Title: Tardbp, TAR DNA-binding protein 43, Mus musculus (entries 1 to 246 of 493)

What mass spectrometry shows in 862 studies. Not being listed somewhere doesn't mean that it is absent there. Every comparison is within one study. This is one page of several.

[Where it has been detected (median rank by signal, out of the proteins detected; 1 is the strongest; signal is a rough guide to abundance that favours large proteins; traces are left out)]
- embryonic cerebral cortex [rank 98 of 6200 (2 studies, 85 to 110)]
- forebrain excitatory neurons [rank 100 of 4700 (1 study)]
- embryo head [rank 140 of 7400 (1 study)]
- preMegE bone marrow progenitors [rank 130 of 4200 (1 study)]
- lung adenocarcinoma cells [rank 160 of 5500 (1 study)]
- neural stem cells [rank 140 of 3600 (4 studies, 84 to 190)]
- cortical GFP-negative cells [rank 150 of 3900 (2 studies, 100 to 190)]
- spleen B cells [rank 190 of 5900 (2 studies, 150 to 220)]
- fetal liver HSPCs [rank 150 of 3800 (1 study)]
- preCFU-E bone marrow progenitors [rank 160 of 4400 (1 study)]
- KP-1 cells [rank 150 of 3600 (1 study)]
- hematopoietic progenitor cells [rank 200 of 6600 (1 study)]
- neural retina [rank 200 of 6200 (2 studies, 190 to 200)]
- cortical neurons (Mus musculus with West Nile virus) [rank 180 of 4800 (1 study)]
- primary myoblasts [rank 180 of 5000 (2 studies, 140 to 220)]
- marginal zone B cells [rank 180 of 4900 (1 study)]
- rod photoreceptors [rank 86 of 1100 (1 study)]
- splenic marginal zone B cells [rank 190 of 4900 (1 study)]
- kidney medullary cells [rank 180 of 4200 (1 study)]
- neocortex [rank 200 of 5100 (1 study)]
- somites [rank 250 of 7500 (1 study)]
- posterior presomitic mesoderm [rank 250 of 7400 (1 study)]
- microglia [rank 220 of 5600 (10 studies, middle half 180 to 370)]
- anterior presomitic mesoderm [rank 250 of 7500 (1 study)]
- mIMCD-3 cells [rank 210 of 5100 (2 studies, 200 to 220)]
- spleen T cells [rank 170 of 3300 (1 study)]
- glomeruli [rank 290 of 9700 (1 study)]
- hepatoma cells [rank 280 of 8600 (1 study)]
- CD4+ T cells [rank 240 of 6100 (9 studies, middle half 220 to 290)]
- primary neurons [rank 300 of 9200 (1 study)]
- cardiac outflow tract [rank 240 of 6200 (1 study)]
- cone photoreceptors [rank 110 of 1100 (1 study)]
- J774A.1 cells [rank 240 of 5900 (1 study)]
- activated splenocytes [rank 230 of 5000 (1 study)]
- thymus [rank 280 of 7800 (3 studies, 200 to 540)]
- mini-oocytes [rank 250 of 6000 (1 study)]
- muscle stem cells [rank 250 of 5900 (2 studies, 210 to 280)]
- splenic CD4+ T cells [rank 130 of 1700 (1 study)]
- activated B cells [rank 290 of 7800 (2 studies, 260 to 310)]
- IMG microglial cells [rank 290 of 7700 (2 studies, 270 to 320)]
- head [rank 260 of 5800 (1 study)]
- pre-B cells [rank 180 of 3000 (2 studies, 84 to 290)]
- blood progenitor cells [rank 310 of 8300 (1 study)]
- BMA3.1A7 cells [rank 260 of 5500 (1 study)]
- iKras PDAC cells [rank 250 of 5100 (1 study)]
- retinal progenitor cells [rank 240 of 4700 (1 study)]
- round spermatids [rank 280 of 6100 (2 studies)]
- KPK cells [rank 220 of 3700 (1 study)]
- dentate gyrus granule cell layer [rank 230 of 3700 (1 study)]
- LSK hematopoietic stem and progenitor cells [rank 150 of 1500 (1 study)]
- Th2 cells [rank 320 of 7200 (2 studies, 140 to 500)]
- MEF cells [rank 270 of 5100 (1 study)]
- ovary [rank 320 of 6900 (2 studies, 310 to 320)]
- spinal cord macrophages [rank 350 of 8400 (1 study)]
- CD8+ T cells [rank 310 of 6500 (15 studies, middle half 250 to 380)]
- activated T cells [rank 180 of 2300 (1 study)]
- inhibitory forebrain neurons [rank 240 of 3800 (1 study)]
- Hoxb8 progenitor cells [rank 270 of 4800 (1 study)]
- pluripotent stem cells [rank 320 of 7000 (1 study)]
- small cell lung cancer cells [rank 300 of 5700 (1 study)]
- liver endothelial cells [rank 260 of 4100 (1 study)]
- bone marrow pro/pre-B cells [rank 260 of 4200 (1 study)]
- EpH4 cells [rank 170 of 1800 (1 study)]
- embryonic stem cells [rank 290 of 4900 (26 studies, middle half 240 to 370)]
- gastruloids [rank 300 of 5000 (1 study)]
- neuroblastoma tumor [rank 380 of 8200 (2 studies, 220 to 550)]
- leukemia stem cells [rank 330 of 6100 (2 studies, 320 to 340)]
- blastocyst [rank 280 of 4200 (5 studies, 270 to 580)]
- CGR8 cells [rank 340 of 6000 (1 study)]
- naive CD8+ T cells [rank 300 of 4700 (2 studies, 220 to 370)]
- spleen [rank 340 of 6100 (13 studies, middle half 300 to 440)]
- Neuro-2a cells [rank 260 of 3500 (3 studies, 230 to 540)]
- T cells [rank 310 of 5100 (4 studies, 240 to 1000)]
- NSC-34 cells [rank 360 of 6300 (1 study)]
- astrocytes [rank 380 of 6800 (2 studies, 320 to 420)]
- Pfa1 cells [rank 290 of 4100 (1 study)]
- B cells [rank 350 of 6000 (3 studies, 240 to 910)]
- AML cells [rank 340 of 5600 (1 study)]
- C2C12 myotubes [rank 290 of 3700 (4 studies, 170 to 1400)]
- spinal cord neural stem cells [rank 350 of 5400 (1 study)]
- tenocytes [rank 380 of 6200 (1 study)]
- AML12 cells [rank 310 of 4100 (3 studies, 230 to 500)]
- bone marrow stromal cells [rank 140 of 800 (1 study)]
- glomerular endothelial cells [rank 310 of 4000 (1 study)]
- cytotoxic T cells [rank 400 of 6600 (5 studies, 350 to 500)]
- macrophages [rank 370 of 5500 (2 studies, 320 to 410)]
- embryonic fibroblasts [rank 350 of 4800 (26 studies, middle half 300 to 540)]
- cortical neurons [rank 350 of 4900 (9 studies, middle half 210 to 380)]
- splenic red pulp macrophages [rank 410 of 6400 (1 study)]
- podocytes [rank 380 of 5500 (2 studies, 260 to 490)]
- cultured microglia [rank 430 of 7000 (1 study)]
- MutuDC cells [rank 420 of 6400 (1 study)]
- RAW264.7 cells [rank 370 of 4900 (5 studies, 280 to 610)]
- peritoneal macrophages [rank 440 of 6800 (1 study)]
- Hoxb8-derived neutrophils [rank 330 of 3900 (1 study)]
- testis [rank 380 of 5200 (9 studies, middle half 360 to 570)]
- tail tendon [rank 260 of 2300 (1 study)]
- T-cell blasts [rank 340 of 4100 (1 study)]
- bone marrow monocytes [rank 340 of 4100 (1 study)]
- osteoclasts [rank 320 of 3400 (1 study)]
- natural killer cells [rank 360 of 4600 (2 studies, 300 to 430)]
- cochlea [rank 200 of 1300 (1 study)]
- LM3 cells [rank 420 of 5800 (1 study)]
- induced regulatory T cells [rank 340 of 3800 (1 study)]
- lymph node T cells [rank 470 of 7000 (1 study)]
- neural progenitor cells [rank 270 of 2400 (3 studies, 190 to 300)]
- cortical thymic epithelial cells [rank 310 of 2900 (1 study)]
- bEnd.3 cells [rank 420 of 5300 (2 studies, 410 to 420)]
- BV-2 cells [rank 440 of 6000 (5 studies, 280 to 610)]
- CLU177 cells [rank 370 of 4100 (1 study)]
- intestinal organoids [rank 390 of 4600 (3 studies, 310 to 550)]
- Hoxb8-derived macrophages [rank 410 of 5100 (2 studies, 340 to 490)]
- intestinal epithelial cells [rank 500 of 7300 (1 study)]
- MIN6 cells [rank 440 of 5600 (2 studies, 420 to 460)]
- TtT/GF cells [rank 260 of 2000 (1 study)]
- muscle satellite cells [rank 310 of 2700 (1 study)]
- granulosa cells [rank 340 of 3200 (1 study)]
- naive CD4+ T cells [rank 350 of 3500 (4 studies, 260 to 520)]
- liver sinusoidal endothelial cells [rank 480 of 6500 (1 study)]
- hematopoietic stem cells [rank 230 of 1500 (3 studies, 210 to 290)]
- Hepa 1-6 cells [rank 470 of 6100 (2 studies, 350 to 600)]
- mesangial cells [rank 360 of 3500 (1 study)]
- fibroblasts [rank 480 of 6400 (2 studies, 220 to 750)]
- lymph node fibroblastic reticular cells [rank 320 of 2800 (1 study)]
- back skin [rank 370 of 3600 (1 study)]
- Y1 cells [rank 360 of 3400 (1 study)]
- brain endothelial cells [rank 370 of 3700 (6 studies, 230 to 680)]
- N9 microglia [rank 490 of 6300 (1 study)]
- skin fibroblasts [rank 460 of 5400 (1 study)]
- Ba/F3 cells [rank 440 of 4900 (3 studies, 210 to 660)]
- RAW264.7 cells (Mus musculus with Streptococcus suis) [rank 330 of 2800 (1 study)]
- blood myeloid cells [rank 480 of 6000 (1 study)]
- C2C12 cells [rank 490 of 6100 (2 studies, 390 to 590)]
- retina [rank 350 of 3100 (15 studies, middle half 260 to 420)]
- γδT17 cells [rank 500 of 6100 (1 study)]
- pulmonary artery smooth muscle cells [rank 300 of 2200 (1 study)]
- forepaw [rank 380 of 3500 (1 study)]
- kidney glomerulus [rank 600 of 8800 (1 study)]
- pancreatic epithelial cells [rank 480 of 5400 (1 study)]
- Hoxb8-FL cells [rank 330 of 2600 (1 study)]
- bone marrow neutrophils [rank 400 of 3700 (4 studies, 290 to 620)]
- blood basophils [rank 410 of 3700 (1 study)]
- CT26 cells [rank 310 of 2100 (1 study)]
- cortical cultures [rank 350 of 2700 (2 studies, 98 to 600)]
- NCU10K cells [rank 410 of 3600 (1 study)]
- spermatocytes [rank 570 of 7000 (1 study)]
- pancreatic cancer organoids [rank 500 of 5100 (1 study)]
- large intestine [rank 600 of 7300 (1 study)]
- peritoneal exudate cells [rank 490 of 4700 (1 study)]
- pancreatic beta cells [rank 370 of 2700 (2 studies, 95 to 650)]
- Pfa1 embryonic fibroblasts [rank 310 of 1900 (1 study)]
- LLC cells [rank 540 of 5500 (1 study)]
- peritoneal mast cells [rank 500 of 4700 (1 study)]
- PMJ2-R cells [rank 140 of 370 (1 study)]
- dorsal root ganglion [rank 650 of 7900 (3 studies, 560 to 1100)]
- mammary tumor cells [rank 390 of 2800 (2 studies, 240 to 530)]
- sublingual gland [rank 460 of 3900 (1 study)]
- cortical cultures (Mus musculus with Human alphaherpesvirus 1) [rank 490 of 4100 (1 study)]
- hippocampal neurons [rank 660 of 7300 (2 studies, 640 to 680)]
- paw skin [rank 640 of 6900 (2 studies, 580 to 690)]
- proximal colon [rank 600 of 5900 (1 study)]
- colon crypt stem cells [rank 310 of 1600 (1 study)]
- Paneth cells [rank 530 of 4600 (1 study)]
- nucleus pulposus [rank 510 of 4300 (1 study)]
- RIL-175 cells [rank 350 of 1900 (1 study)]
- colon epithelium (Mus musculus with Citrobacter rodentium) [rank 630 of 6300 (1 study)]
- cerebellum [rank 470 of 3500 (12 studies, middle half 410 to 600)]
- Paneth cells (Mus musculus with Salmonella enterica) [rank 540 of 4600 (1 study)]
- NIH-3T3 cells [rank 530 of 4300 (9 studies, middle half 460 to 590)]
- distal colon [rank 630 of 6000 (1 study)]
- pancreatic islets [rank 620 of 5700 (6 studies, 220 to 1200)]
- lung tumor-derived cells [rank 360 of 1800 (1 study)]
- hippocampal CA pyramidal cell layer [rank 510 of 3800 (1 study)]
- lens [rank 470 of 3100 (2 studies, 320 to 610)]
- forearm bone [rank 680 of 6400 (1 study)]
- calvaria [rank 580 of 4600 (1 study)]
- B16-F10 cells [rank 740 of 7400 (1 study)]
- glomerulus [rank 560 of 4200 (5 studies, 540 to 870)]
- cecum [rank 560 of 4200 (1 study)]
- colon (Mus musculus with Citrobacter rodentium) [rank 610 of 4700 (1 study)]
- stomach [rank 770 of 7700 (3 studies, 520 to 810)]
- lung [rank 630 of 5000 (22 studies, middle half 490 to 800)]
- mixed forebrain culture [rank 520 of 3300 (1 study)]
- immortalized macrophages [rank 530 of 3400 (2 studies, 390 to 660)]
- cancer-associated fibroblasts [rank 670 of 5500 (1 study)]
- monocytic MDSCs [rank 390 of 1900 (1 study)]
- thoracic aorta [rank 600 of 4400 (2 studies, 500 to 710)]
- cortical astrocytes [rank 560 of 3900 (2 studies, 440 to 690)]
- bone marrow [rank 470 of 2600 (5 studies, 340 to 560)]
- alveolar type 2 cells [rank 560 of 3700 (1 study)]
- MPC3 cells [rank 470 of 2500 (1 study)]
- Th17 cells [rank 630 of 4600 (2 studies, 320 to 940)]
- colon epithelial cells [rank 640 of 4700 (5 studies, 240 to 1600)]
- jejunum [rank 630 of 4500 (4 studies, 600 to 1200)]
- cardiac endothelial cells [rank 440 of 2100 (1 study)]
- colon [rank 540 of 3300 (12 studies, middle half 480 to 660)]
- pelvis [rank 740 of 6100 (1 study)]
- hepatocytes [rank 670 of 4900 (4 studies, 440 to 1200)]
- colon absorptive progenitor cells [rank 390 of 1600 (1 study)]
- spermatogonia [rank 740 of 5900 (2 studies, 510 to 970)]
- pancreatic cancer cells [rank 810 of 7100 (1 study)]
- spinal cord stem cell cultures [rank 680 of 4900 (1 study)]
- kidney tubules [rank 760 of 6100 (2 studies, 700 to 820)]
- immortalized bone marrow-derived macrophages [rank 640 of 4400 (5 studies, 270 to 940)]
- cortical projection neurons [rank 370 of 1400 (1 study)]
- B16 cells [rank 740 of 5600 (1 study)]
- late 1-cell embryo [rank 720 of 5200 (2 studies, 600 to 840)]
- calvarial osteoblasts [rank 690 of 4800 (1 study)]
- mast cells [rank 810 of 6600 (1 study)]
- GT1-7 cells [rank 610 of 3700 (1 study)]
- MII oocytes [rank 720 of 5200 (3 studies, 670 to 940)]
- oocytes and preimplantation embryos [rank 510 of 2600 (1 study)]
- cornea [rank 340 of 1100 (1 study)]
- preosteoclasts [rank 750 of 5600 (1 study)]
- bone marrow-derived dendritic cells [rank 550 of 2900 (2 studies, 500 to 600)]
- colon tuft cells [rank 290 of 830 (1 study)]
- E0771 cells [rank 790 of 6000 (1 study)]
- colon enterocytes [rank 400 of 1500 (1 study)]
- small intestine epithelium [rank 670 of 4200 (2 studies, 460 to 880)]
- pericytes [rank 730 of 5000 (1 study)]
- Renca cells [rank 310 of 920 (1 study)]
- lung fibroblasts [rank 870 of 7100 (1 study)]
- alveolar macrophages [rank 660 of 4000 (1 study)]
- brainstem [rank 730 of 5000 (2 studies, 580 to 880)]
- ear dermis [rank 460 of 2000 (1 study)]
- subcutaneous white adipose tissue [rank 820 of 6100 (3 studies, 760 to 1100)]
- gonadal white adipocytes [rank 920 of 7600 (1 study)]
- reprogrammed hepatocytes [rank 670 of 3800 (1 study)]
- lung tumor [rank 770 of 5000 (2 studies, 460 to 1100)]
- colon secretory progenitor cells [rank 370 of 1100 (1 study)]
- MH22a cells [rank 870 of 6300 (1 study)]
- bone marrow-derived dendritic cells (Mus musculus with Murine coronavirus) [rank 560 of 2600 (1 study)]
- pancreas [rank 780 of 4800 (4 studies, 570 to 940)]
- submandibular gland [rank 710 of 3900 (1 study)]
- kidney [rank 820 of 5100 (27 studies, middle half 720 to 1000)]
- bone marrow-derived macrophages [rank 700 of 3600 (13 studies, middle half 470 to 750)]
- peripheral nerve [rank 640 of 2900 (1 study)]
- visceral adipose tissue [rank 950 of 6300 (2 studies, 720 to 1200)]
- femur [rank 730 of 3700 (2 studies, 700 to 750)]
- aortic root [rank 590 of 2400 (1 study)]
- ileum (Mus musculus with Schistosoma mansoni) [rank 400 of 1100 (1 study)]
- dorsal root ganglion macrophages [rank 520 of 1900 (1 study)]
- dendritic cells [rank 290 of 560 (1 study)]
- ML-1 cells [rank 1000 of 7000 (1 study)]
- forebrain [rank 840 of 4700 (2 studies, 650 to 1000)]
- prostate [rank 690 of 3100 (2 studies, 670 to 710)]